UPF0312 protein PP_4981 (PP_4981), Pseudomonas putida

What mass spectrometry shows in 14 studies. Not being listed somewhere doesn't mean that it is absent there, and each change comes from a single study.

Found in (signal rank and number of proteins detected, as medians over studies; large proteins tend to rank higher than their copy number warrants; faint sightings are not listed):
• cultured cells [#310 of 2000 (14 studies, middle half 160 to 440)]

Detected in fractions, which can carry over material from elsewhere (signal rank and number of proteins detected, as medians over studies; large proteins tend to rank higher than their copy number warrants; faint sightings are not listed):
• cultured cells, culture medium [#37 of 470 (1 study)]

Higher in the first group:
• engineered Pseudomonas putida KT2440 strain 2162 cells | fleQ deletion vs parent strain | 1.6-fold (n=4)
• Pseudomonas putida KT2440 strain HGL0640 cultured in M9 glucose medium | isoprenol vs no isoprenol | 1.6-fold (n=3)
• Pseudomonas putida KT2440 wild-type strain cultures | acetate vs glucose as carbon source | 2.1-fold (n=3)
• Pseudomonas putida KT2440 engineered strain 2595 | 24 h vs 8 h in deepwell plates | 1.9-fold (n=3)

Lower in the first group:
• engineered Pseudomonas putida KT2440 strain grown in M9 minimal medium | L-malate added to D-alanine vs D-alanine alone | 2.2-fold (n=3)
• Pseudomonas putida KT2440 wild-type strain cultures | glucose with acetate vs glucose alone | 2.5-fold (n=3)
• Pseudomonas putida KT2440 cells | 0.5 uM PQQ vs DMSO, start-phase culture | 1.9-fold (n=4)
• Pseudomonas putida KT2440 cells | 50 uM PQQ vs DMSO, start-phase culture | 2.8-fold (n=4)
• genome-reduced Pseudomonas putida KT2440 SEM1.4 cells grown on acetate minimal medium | gacA E197K and fabB L77P double mutant vs parental strain, both grown in 100 mM acetate | 12-fold (n=4)

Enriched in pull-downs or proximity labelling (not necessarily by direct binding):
• Pseudomonas putida KT2440 cells labeled in situ and enriched on streptavidin | PQQ8 probe vs native PQQ | 2.9-fold (n=4)